**M6PR, Mannose-6-phosphate receptor, cation dependent, Chlorocebus sabaeus**

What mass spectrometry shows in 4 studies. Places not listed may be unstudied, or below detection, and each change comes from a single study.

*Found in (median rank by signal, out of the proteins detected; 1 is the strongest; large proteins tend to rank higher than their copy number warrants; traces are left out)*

Vero E6 cells [no. 1400 of 5100 (2 studies, 1300 to 1400)]
Vero E6 cells (Chlorocebus sabaeus with Severe acute respiratory syndrome coronavirus 2) [no. 1500 of 4400 (3 studies, 670 to 1800)]
COS-7 cells [no. 2300 of 7900 (1 study)]